## Cytochrome c oxidase subunit NDUFA4 (ndufa4), Danio rerio

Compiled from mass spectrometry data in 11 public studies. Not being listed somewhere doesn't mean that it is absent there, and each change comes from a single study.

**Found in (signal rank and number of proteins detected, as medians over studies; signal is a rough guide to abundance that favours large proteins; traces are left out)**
- retina | no. 54 of 1300 (1 study)
- brain | no. 44 of 800 (1 study)
- ventricle | no. 180 of 5000 (1 study)
- atrium | no. 250 of 5300 (1 study)
- medulla oblongata | no. 220 of 580 (1 study)
- telencephalon | no. 250 of 700 (1 study)
- tectum and habenula | no. 260 of 720 (1 study)
- heart atrium | no. 330 of 830 (1 study)
- heart | no. 420 of 1200 (1 study)
- larva | no. 800 of 3700 (2 studies, 470 to 1100)
- embryo | no. 1200 of 7700 (1 study)
- larval trunk | no. 1200 of 5700 (1 study)
- eye | no. 1300 of 2700 (1 study)